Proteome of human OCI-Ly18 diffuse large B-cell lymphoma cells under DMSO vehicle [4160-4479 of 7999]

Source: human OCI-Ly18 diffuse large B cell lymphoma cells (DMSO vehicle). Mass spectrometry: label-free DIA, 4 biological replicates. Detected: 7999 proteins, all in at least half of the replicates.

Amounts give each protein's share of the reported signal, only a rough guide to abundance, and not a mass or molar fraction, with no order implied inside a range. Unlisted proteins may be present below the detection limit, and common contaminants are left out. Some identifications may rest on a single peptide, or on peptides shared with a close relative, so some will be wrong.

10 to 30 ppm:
ABCC5 (ATP-binding cassette sub-family C member 5)
ABHD12 (Lysophosphatidylserine lipase ABHD12)
ABHD16A (Phosphatidylserine lipase ABHD16A)
ADD3 (Gamma-adducin)
AFF1 (AF4/FMR2 family member 1)
AGAP2 (Arf-GAP with GTPase, ANK repeat and PH domain-containing protein 2)
AIFM2 (Ferroptosis suppressor protein 1)
AKT1 (RAC-alpha serine/threonine-protein kinase)
ALCAM (CD166 antigen)
ALG11 (GDP-Man:Man(3)GlcNAc(2)-PP-Dol alpha-1,2-mannosyltransferase)
ANAPC4 (Anaphase-promoting complex subunit 4)
ANKH (Mineralization regulator ANKH)
ANKLE2 (Ankyrin repeat and LEM domain-containing protein 2)
ANKS6 (Ankyrin repeat and SAM domain-containing protein 6)
AP4E1 (AP-4 complex subunit epsilon-1)
AP5Z1 (AP-5 complex subunit zeta-1)
ARAF/BRAF (Serine/threonine-protein kinase A-Raf)
ARAP1 (Arf-GAP with Rho-GAP domain, ANK repeat and PH domain-containing protein 1)
ARHGAP18 (Rho GTPase-activating protein 18)
ARHGAP30 (Rho GTPase-activating protein 30)
ARHGAP35 (Rho GTPase-activating protein 35)
ARID4B (AT-rich interactive domain-containing protein 4B)
ARID5B (AT-rich interactive domain-containing protein 5B)
ARL2 (ADP-ribosylation factor-like protein 2)
ARMCX5 (Armadillo repeat-containing X-linked protein 5)
ASAH1 (Acid ceramidase)
ASCC2 (Activating signal cointegrator 1 complex subunit 2)
ATAD2B (ATPase family AAA domain-containing protein 2B)
ATP1A3 (Sodium/potassium-transporting ATPase subunit alpha-3)
BAG4 (BAG family molecular chaperone regulator 4)
BCL10 (B-cell lymphoma/leukemia 10)
BLOC1S4 (Biogenesis of lysosome-related organelles complex 1 subunit 4)
BPNT2 (Golgi-resident adenosine 3',5'-bisphosphate 3'-phosphatase)
BRF1 (Transcription factor IIIB 90 kDa subunit)
C1orf174 (UPF0688 protein C1orf174)
CA2 (Carbonic anhydrase 2)
CALCOCO1 (Calcium-binding and coiled-coil domain-containing protein 1)
CARMIL2 (Capping protein, Arp2/3 and myosin-I linker protein 2)
CARNMT1 (Carnosine N-methyltransferase)
CC2D1B (Coiled-coil and C2 domain-containing protein 1B)
CCDC93 (Coiled-coil domain-containing protein 93)
CCM2 (Cerebral cavernous malformations 2 protein)
CDC37L1 (Hsp90 co-chaperone Cdc37-like 1)
CDC6 (Cell division control protein 6 homolog)
CDK5RAP1 (Mitochondrial tRNA methylthiotransferase CDK5RAP1)
CDKAL1 (Threonylcarbamoyladenosine tRNA methylthiotransferase)
CENPC (Centromere protein C)
CENPM (Centromere protein M)
CENPV (Centromere protein V)
CEP192 (Centrosomal protein of 192 kDa)
CEP41 (Centrosomal protein of 41 kDa)
CEP78 (Centrosomal protein of 78 kDa)
CEPT1 (Choline/ethanolaminephosphotransferase 1)
CGAS (Cyclic GMP-AMP synthase)
CHM/CHML (Rab proteins geranylgeranyltransferase component A 1)
CIR1 (Corepressor interacting with RBPJ 1)
CISD2 (CDGSH iron-sulfur domain-containing protein 2)
CKS2 (Cyclin-dependent kinases regulatory subunit 2)
CLCN3 (H(+)/Cl(-) exchange transporter 3)
CLGN (Calmegin)
CNNM3 (Metal transporter CNNM3)
CNOT8 (CCR4-NOT transcription complex subunit 8)
COG1 (Conserved oligomeric Golgi complex subunit 1)
COQ6 (Ubiquinone biosynthesis monooxygenase COQ6, mitochondrial)
COX6A1 (Cytochrome c oxidase subunit 6A1, mitochondrial)
COX7A2L (Cytochrome c oxidase subunit 7A2-like, mitochondrial)
CRBN (Protein cereblon)
CRELD2 (Protein disulfide isomerase CRELD2)
CTIF (CBP80/20-dependent translation initiation factor)
CYB561D2 (Transmembrane reductase CYB561D2)
CYLD (Ubiquitin carboxyl-terminal hydrolase CYLD)
DAAM1 (Disheveled-associated activator of morphogenesis 1)
DCAF6 (DDB1- and CUL4-associated factor 6)
DCTN4 (Dynactin subunit 4)
DDX19B (ATP-dependent RNA helicase DDX19B)
DDX55 (ATP-dependent RNA helicase DDX55)
DES (Desmin)
DHRS1 (Dehydrogenase/reductase SDR family member 1)
DHRS11 (Dehydrogenase/reductase SDR family member 11)
DLGAP5 (Disks large-associated protein 5)
DNAJB6 (DnaJ homolog subfamily B member 6)
DOCK7 (Dedicator of cytokinesis protein 7)
DOHH (Deoxyhypusine hydroxylase)
DOK3 (Docking protein 3)
DPAGT1 (UDP-N-acetylglucosamine--dolichyl-phosphate N-acetylglucosaminephosphotransferase)
DPF2 (Zinc finger protein ubi-d4)
DPH5 (Diphthine methyl ester synthase)
DTNBP1 (Dysbindin)
DUSP11 (RNA/RNP complex-1-interacting phosphatase)
DYNC1LI2 (Cytoplasmic dynein 1 light intermediate chain 2)
ECD (Protein ecdysoneless homolog)
EEF1AKMT4/EEF1AKMT4-ECE2 (EEF1A lysine methyltransferase 4)
EPS15 (Epidermal growth factor receptor substrate 15)
ERBIN (Erbin)
ERCC2 (General transcription and DNA repair factor IIH helicase subunit XPD)
ESPL1 (Separin)
ETHE1 (Persulfide dioxygenase ETHE1, mitochondrial)
EXOC7 (Exocyst complex component 7)
EXOC8 (Exocyst complex component 8)
FAM111A (Serine protease FAM111A)
FAM193A (Protein FAM193A)
FAM234B (Protein FAM234B)
FANCG (Fanconi anemia group G protein)
FBXO22 (F-box only protein 22)
FBXO45 (F-box/SPRY domain-containing protein 1)
FCHO1 (F-BAR domain only protein 1)
FHOD1 (FH1/FH2 domain-containing protein 1)
FMC1 (Protein FMC1 homolog)
FNTB (Protein farnesyltransferase subunit beta)
FUCA1 (Tissue alpha-L-fucosidase)
GALK2 (N-acetylgalactosamine kinase)
GATC (Glutamyl-tRNA(Gln) amidotransferase subunit C, mitochondrial)
GLCCI1 (Glucocorticoid-induced transcript 1 protein)
GLRX (Glutaredoxin-1)
GNPAT (Dihydroxyacetone phosphate acyltransferase)
GOLGA7 (Golgin subfamily A member 7)
GOLIM4 (Golgi integral membrane protein 4)
GRAMD1A (Protein Aster-A)
GRN (Progranulin)
GSDMD (Gasdermin-D)
GSN (Gelsolin)
GSTCD (Glutathione S-transferase C-terminal domain-containing protein)
HAUS8 (HAUS augmin-like complex subunit 8)
HDAC5 (Histone deacetylase 5)
HDDC2 (5'-deoxynucleotidase HDDC2)
HIBADH (3-hydroxyisobutyrate dehydrogenase, mitochondrial)
HPSE (Heparanase)
IBA57 (Iron-sulfur cluster assembly factor IBA57, mitochondrial)
IFT172 (Intraflagellar transport protein 172 homolog)
IFT57 (Intraflagellar transport protein 57 homolog)
IMPACT (Protein IMPACT)
INTS1 (Integrator complex subunit 1)
INTS14 (Integrator complex subunit 14)
INTS5 (Integrator complex subunit 5)
IQGAP2 (Ras GTPase-activating-like protein IQGAP2)
ITSN2 (Intersectin-2)
KANSL2 (KAT8 regulatory NSL complex subunit 2)
KRIT1 (Krev interaction trapped protein 1)
LAMTOR2 (Ragulator complex protein LAMTOR2)
LANCL2 (LanC-like protein 2)
LDLR (Low-density lipoprotein receptor)
LENG8 (Leukocyte receptor cluster member 8)
LGALS3BP (Galectin-3-binding protein)
LNPK (Endoplasmic reticulum junction formation protein lunapark)
LRIF1 (Ligand-dependent nuclear receptor-interacting factor 1)
LRRC20 (Leucine-rich repeat-containing protein 20)
LRWD1 (Leucine-rich repeat and WD repeat-containing protein 1)
LYRM4 (LYR motif-containing protein 4)
MAP1A (Microtubule-associated protein 1A)
MAP2K6 (Dual specificity mitogen-activated protein kinase kinase 6)
MAP7D1 (MAP7 domain-containing protein 1)
MECP2 (Methyl-CpG-binding protein 2)
MED12 (Mediator of RNA polymerase II transcription subunit 12)
MED6 (Mediator of RNA polymerase II transcription subunit 6)
METTL15 (12S rRNA N(4)-cytidine methyltransferase METTL15)
METTL26 (Methyltransferase-like 26)
MFAP3/MFAP3L (Microfibril-associated glycoprotein 3)
MFGE8 (Lactadherin)
MIOS (GATOR2 complex protein MIOS)
MMGT1 (ER membrane protein complex subunit 5)
MPDU1 (Mannose-P-dolichol utilization defect 1 protein)
MRPL33 (Large ribosomal subunit protein bL33m)
MRPS10 (Small ribosomal subunit protein uS10m)
MSL1 (Male-specific lethal 1 homolog)
MSL3 (MSL complex subunit 3)
MSRA (Mitochondrial peptide methionine sulfoxide reductase)
MT-CO1 (Cytochrome c oxidase subunit 1)
MTFP1 (Mitochondrial fission process protein 1)
MTHFS (5-formyltetrahydrofolate cyclo-ligase)
MTO1 (5-taurinomethyluridine-[tRNA] synthase subunit MTO1, mitochondrial)
MYO5A (Unconventional myosin-Va)
NAA20 (N-alpha-acetyltransferase 20)
NARS2 (Asparaginyl-tRNA synthetase)
NCAPH2 (Condensin-2 complex subunit H2)
NCOA3 (Nuclear receptor coactivator 3)
NDUFS4 (NADH dehydrogenase [ubiquinone] iron-sulfur protein 4, mitochondrial)
NEDD4 (E3 ubiquitin-protein ligase NEDD4)
NEIL3 (Endonuclease 8-like 3)
NOMO3/NOMO2 (BOS complex subunit NOMO3)
NPC2 (NPC intracellular cholesterol transporter 2)
NSMCE4A (Non-structural maintenance of chromosomes element 4 homolog A)
NUBP2 (Cytosolic Fe-S cluster assembly factor NUBP2)
NUDT16 (U8 snoRNA-decapping enzyme)
NUP42 (Nucleoporin NUP42)
OFD1 (Centriole and centriolar satellite protein OFD1)
ORMDL2/ORMDL1/ORMDL3 (ORM1-like protein 2)
OXNAD1 (Oxidoreductase NAD-binding domain-containing protein 1)
PAIP1 (Polyadenylate-binding protein-interacting protein 1)
PANK2/PANK3 (Pantothenate kinase 2, mitochondrial)
PANK4 (4'-phosphopantetheine phosphatase)
PCGF6 (Polycomb group RING finger protein 6)
PCNT (Pericentrin)
PFKFB3 (6-phosphofructo-2-kinase/fructose-2,6-bisphosphatase 3)
PHKA2 (Phosphorylase b kinase regulatory subunit alpha, liver isoform)
PHYHD1 (Phytanoyl-CoA dioxygenase domain-containing protein 1)
PIAS2/PIAS1 (E3 SUMO-protein ligase PIAS2)
PIKFYVE (1-phosphatidylinositol 3-phosphate 5-kinase)
PIP4P1 (Type 1 phosphatidylinositol 4,5-bisphosphate 4-phosphatase)
PKP2 (Plakophilin-2)
PLA2G4A (Cytosolic phospholipase A2)
PLCB3 (1-phosphatidylinositol 4,5-bisphosphate phosphodiesterase beta-3)
PLEKHF2 (Pleckstrin homology domain-containing family F member 2)
PMS2 (Mismatch repair endonuclease PMS2)
POLG (DNA polymerase subunit gamma-1)
POLH (DNA polymerase eta)
POLR2G (DNA-directed RNA polymerase II subunit RPB7)
POLR2M (DNA-directed RNA polymerase II subunit GRINL1A)
PPM1D (Protein phosphatase 1D)
PPP1R16B (Protein phosphatase 1 regulatory inhibitor subunit 16B)
PRKACB (cAMP-dependent protein kinase catalytic subunit beta)
PRKRIP1 (PRKR-interacting protein 1)
PRMT6 (Protein arginine N-methyltransferase 6)
PTAR1 (Protein prenyltransferase alpha subunit repeat-containing protein 1)
PTER (N-acetyltaurine hydrolase)
PTTG1IP (Pituitary tumor-transforming gene 1 protein-interacting protein)
PYGL (Glycogen phosphorylase, liver form)
QRSL1 (Glutamyl-tRNA(Gln) amidotransferase subunit A, mitochondrial)
RAB31 (Ras-related protein Rab-31)
RABEP1 (Rab GTPase-binding effector protein 1)
RABEPK (Rab9 effector protein with kelch motifs)
RABIF (Guanine nucleotide exchange factor MSS4)
RB1CC1 (RB1-inducible coiled-coil protein 1)
RBMXL1 (RNA binding motif protein, X-linked-like-1)
RCCD1 (RCC1 domain-containing protein 1)
RDX (Radixin)
REEP3 (Receptor expression-enhancing protein 3)
RFK (Riboflavin kinase)
RFT1 (Man(5)GlcNAc(2)-PP-dolichol translocation protein RFT1)
RFX7 (DNA-binding protein RFX7)
RGN (Regucalcin)
RIOK2 (Serine/threonine-protein kinase RIO2)
RIPK1 (Receptor-interacting serine/threonine-protein kinase 1)
RNF181 (E3 ubiquitin-protein ligase RNF181)
RNF25 (E3 ubiquitin-protein ligase RNF25)
RRAGC/RRAGD (Ras-related GTP-binding protein C)
RSL24D1 (Probable ribosome biogenesis protein RLP24)
SCYL1 (N-terminal kinase-like protein)
SEPTIN8 (Septin-8)
SERPINB6/SERPINB8 (Serpin B6)
SFXN4 (Sideroflexin-4)
SGF29 (SAGA-associated factor 29)
SGPL1 (Sphingosine-1-phosphate lyase 1)
SHTN1 (Shootin-1)
SLAIN1 (SLAIN motif-containing protein 1)
SLC20A1 (Sodium-dependent phosphate transporter 1)
SLC25A17 (Peroxisomal membrane protein PMP34)
SLC27A4 (Long-chain fatty acid transport protein 4)
SLC35A3 (UDP-N-acetylglucosamine transporter)
SLC7A6 (Y+L amino acid transporter 2)
SMG6 (Telomerase-binding protein EST1A)
SMG8 (Nonsense-mediated mRNA decay factor SMG8)
SMYD3 (Histone-lysine N-methyltransferase SMYD3)
SOAT1 (Sterol O-acyltransferase 1)
SPAG7 (Sperm-associated antigen 7)
SPATS2 (Spermatogenesis-associated serine-rich protein 2)
SPG7 (Mitochondrial inner membrane m-AAA protease component paraplegin)
SPINDOC (Spindlin interactor and repressor of chromatin-binding protein)
SRBD1 (S1 RNA-binding domain-containing protein 1)
SREK1 (Splicing regulatory glutamine/lysine-rich protein 1)
SRR (Serine racemase)
STAMBPL1 (AMSH-like protease)
STRIP1 (Striatin-interacting protein 1)
STX16 (Syntaxin-16)
SYF2 (Pre-mRNA-splicing factor SYF2)
SYNGR2 (Synaptogyrin-2)
TAB2 (TGF-beta-activated kinase 1 and MAP3K7-binding protein 2)
TAF5 (Transcription initiation factor TFIID subunit 5)
TAF6 (Transcription initiation factor TFIID subunit 6)
TAMM41 (Phosphatidate cytidylyltransferase, mitochondrial)
TASOR (Protein TASOR)
TBC1D10B (TBC1 domain family member 10B)
TBC1D10C (Carabin)
TCEAL3/TCEAL5/TCEAL6 (Transcription elongation factor A protein-like 3)
TCEANC2 (Transcription elongation factor A N-terminal and central domain-containing protein 2)
TDRKH (Tudor and KH domain-containing protein)
THADA (tRNA (32-2'-O)-methyltransferase regulator THADA)
THNSL1 (Threonine synthase-like 1)
THTPA (Thiamine-triphosphatase)
TIMM13 (Mitochondrial import inner membrane translocase subunit Tim13)
TIMM17A (Mitochondrial import inner membrane translocase subunit Tim17-A)
TMED1 (Transmembrane emp24 domain-containing protein 1)
TMEM167A (Protein kish-A)
TMEM9B (Transmembrane protein 9B)
TMX4 (Thioredoxin-related transmembrane protein 4)
TOM1 (Target of Myb1 membrane trafficking protein)
TOR1AIP2 (Torsin-1A-interacting protein 2)
TRAPPC6B (Trafficking protein particle complex subunit 6B)
TRIM21 (E3 ubiquitin-protein ligase TRIM21)
TRIM56 (E3 ubiquitin-protein ligase TRIM56)
TRIP10 (Cdc42-interacting protein 4)
TRIP12 (E3 ubiquitin-protein ligase TRIP12)
TRMT13 (tRNA:m(4)X modification enzyme TRM13 homolog)
TRMT5 (tRNA (guanine(37)-N(1))-methyltransferase)
TRNAU1AP (tRNA selenocysteine 1-associated protein 1)
TSSC4 (U5 small nuclear ribonucleoprotein TSSC4)
TTK (Dual specificity protein kinase TTK)
TYSND1 (Peroxisomal leader peptide-processing protease)
UBASH3B (Ubiquitin-associated and SH3 domain-containing protein B)
UBE4A (Ubiquitin conjugation factor E4 A)
UPRT (Uracil phosphoribosyltransferase homolog)
USP15 (Ubiquitin carboxyl-terminal hydrolase 15)
USP19 (Ubiquitin carboxyl-terminal hydrolase 19)
UVRAG (UV radiation resistance-associated gene protein)
VPS35L (VPS35 endosomal protein-sorting factor-like)
VPS52 (Vacuolar protein sorting-associated protein 52 homolog)
VPS72 (Vacuolar protein sorting-associated protein 72 homolog)
WDCP (WD repeat and coiled-coil-containing protein)
WDR45B (WD repeat domain phosphoinositide-interacting protein 3)
WDR7 (WD repeat-containing protein 7)
WDR81 (WD repeat-containing protein 81)
WDR83 (WD repeat domain-containing protein 83)
WNK2/WNK3 (Serine/threonine-protein kinase WNK2)
ZBTB11 (Zinc finger and BTB domain-containing protein 11)
ZCCHC3 (Zinc finger CCHC domain-containing protein 3)
ZDHHC13 (Palmitoyltransferase ZDHHC13)
ZNF100/ZNF430/ZNF737 (Zinc finger protein 100)
ZNF296 (Zinc finger protein 296)
ZNF428 (Zinc finger protein 428)
ZNF845/ZNF816/ZNF813 (Zinc finger protein 845)
ZNFX1 (NFX1-type zinc finger-containing protein 1)